Title: TMA23, Protein TMA23, Saccharomyces cerevisiae

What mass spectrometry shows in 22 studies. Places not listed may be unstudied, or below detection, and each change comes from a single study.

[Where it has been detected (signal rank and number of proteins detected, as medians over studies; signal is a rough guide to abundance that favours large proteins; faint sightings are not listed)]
cultured cells; no. 2300 of 3900 (18 studies, middle half 2100 to 2500)

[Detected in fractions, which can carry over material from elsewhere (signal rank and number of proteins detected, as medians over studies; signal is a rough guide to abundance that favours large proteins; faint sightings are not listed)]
cultured cells, chromatin; no. 720 of 4300 (2 studies, 710 to 730)
cultured cells, carbonate-washed membranes; no. 720 of 2900 (1 study)

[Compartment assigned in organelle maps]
nucleus; yeast cells

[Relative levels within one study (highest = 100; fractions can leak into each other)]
fractions of cultured cells: ER membranes, Rtn1 immunoisolation 100, carbonate-washed membranes 91, crude membranes 40, whole 17
fractions of cultured cells: 24,000 g pellet 100, 78,000 g pellet 95, 12,000 g pellet 78, 6,000 g pellet 52, down to cytosol 6

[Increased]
Saccharomyces cerevisiae cells; 2 h recovery vs YPE growth, wild type: 1.9-fold (n=3)

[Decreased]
soluble fraction of Saccharomyces cerevisiae cultures; 42 °C for 30 min then recovery at 25 °C vs 25 °C: 5.2-fold (n=3)
chromatin fraction of alpha-factor G1-arrested Saccharomyces cerevisiae cells; Zeocin vs untreated, in wild-type cells: 2.2-fold (n=3)
clarified lysate of Saccharomyces cerevisiae BY4742 cells from log-phase culture; desiccated and rehydrated soluble fraction vs total lysate: 3.2-fold (n=3)
whole-cell homogenate of Saccharomyces cerevisiae (strain SSY122) cells grown in SCD medium; 8 mM DTT (2 h) vs untreated: 1.8-fold (n=3)
whole-cell homogenate of Saccharomyces cerevisiae (strain SSY122) cells grown in SCD medium; 2 ug/ml tunicamycin (3 h) vs untreated: 1.6-fold (n=3)

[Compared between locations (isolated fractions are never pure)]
Saccharomyces cerevisiae cells expressing Elo3 bait grown in SCD complete medium; Elo3-isolated ER membranes vs whole cell lysate: 4.3-fold higher (n=3)
Saccharomyces cerevisiae cells expressing Rtn1 bait grown in SCD complete medium; Rtn1-isolated ER membranes vs whole cell lysate: 5-fold higher (n=3)

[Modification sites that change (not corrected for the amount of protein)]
S86 phosphorylation (Q03525): Saccharomyces cerevisiae wild-type cells grown in synthetic dextrose complete medium; nitrogen starvation vs exponential growth, wild type: 1.6-fold higher (n=6)